PLS3 (Plastin-3), Macaca mulatta

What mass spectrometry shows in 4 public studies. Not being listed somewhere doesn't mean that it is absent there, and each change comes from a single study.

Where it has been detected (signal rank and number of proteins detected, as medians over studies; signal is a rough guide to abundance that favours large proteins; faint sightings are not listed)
- thymus | #50 of 6800 (1 study)
- spleen | #83 of 6400 (1 study)
- lung | #130 of 6200 (1 study)
- stomach | #260 of 6600 (1 study)
- carotid artery | #220 of 4500 (1 study)
- aortic arch | #250 of 4800 (1 study)
- skin of back | #290 of 5300 (1 study)
- thyroid gland | #360 of 5000 (1 study)
- kidney | #390 of 5900 (1 study)
- femoral artery | #300 of 3500 (1 study)
- pancreas | #380 of 5300 (1 study)
- adrenal gland | #510 of 7100 (1 study)
- seminal plasma | #250 of 1600 (1 study)
- ileocecum | #480 of 5300 (1 study)
- liver | #590 of 4900 (1 study)
- facial skin | #490 of 3400 (1 study)
- hippocampus | #970 of 5800 (1 study)
- hypothalamus | #1100 of 6100 (1 study)
- supramarginal gyrus | #1400 of 6200 (1 study)
- dorsolateral prefrontal cortex | #690 of 1100 (1 study)
- superior temporal gyrus | #1800 of 6000 (1 study)
- entorhinal cortex | #860 of 1300 (1 study)
- frontal pole | #1900 of 6000 (1 study)

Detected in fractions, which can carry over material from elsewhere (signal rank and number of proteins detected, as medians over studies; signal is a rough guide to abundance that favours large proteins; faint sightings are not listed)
- amniotic fluid, depleted of abundant proteins | #330 of 1300 (1 study)

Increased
- albumin-depleted amniotic fluid from pregnant rhesus macaques | gestation day 110 vs day 85 | 2-fold (n=7)

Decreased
- albumin-depleted amniotic fluid from pregnant rhesus macaques | gestation day 135 vs day 110 | 1.7-fold (n=7)